**Candidate secreted effector protein (CELE_Y62H9A.3) in Caenorhabditis elegans**

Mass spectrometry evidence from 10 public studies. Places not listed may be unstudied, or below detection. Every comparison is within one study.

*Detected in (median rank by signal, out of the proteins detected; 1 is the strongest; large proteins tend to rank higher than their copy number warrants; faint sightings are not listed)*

- adult worm; no. 120 of 1900 (1 study)
- whole organism; no. 1700 of 4100 (4 studies, 560 to 2600)
- whole body; no. 3100 of 5100 (3 studies, 1500 to 3400)

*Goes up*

- adult day 10 vs adult day 1 — single whole adult Caenorhabditis elegans worms — 37x (n=10)
- adult day 5 vs adult day 1 — single whole adult Caenorhabditis elegans worms — 16x (n=11)
- adult day 10 vs adult day 5 — single whole adult Caenorhabditis elegans worms — 2.2x (n=10)
- added Hsp17 vs no added chaperone — soluble fraction of lysate from non-synchronized hsp-17 deletion Caenorhabditis elegans heated at 37 °C — 1.6x (n=4)
- day 5 vs day 1 of adulthood, wild type — whole adult C. elegans worms — 2.6x (n=4)
- day 15 vs day 1 of adulthood, wild type — whole adult C. elegans worms — 1.9x (n=4)
- daf-2(e1370) vs wild type, both at day 15 of adulthood — whole adult C. elegans worms — 3.8x (n=4)
- ncl-1 RNAi vs control RNAi at adult day 12 — whole adult Caenorhabditis elegans worms fed E. coli HT115 — 1.7x (n=5)
- adult day 12 vs adult day 2, both control RNAi — whole adult Caenorhabditis elegans worms fed E. coli HT115 — 6.8x (n=5)

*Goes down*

- ufd-3 mutant vs wild type — whole Caenorhabditis elegans worms — 2x (n=3)
- 200 µg/mL silica nanoparticles vs water mock control — whole 4-day-old adult Caenorhabditis elegans EG1285 unc-47p::GFP GABAergic reporter worms — 1.8x (n=6)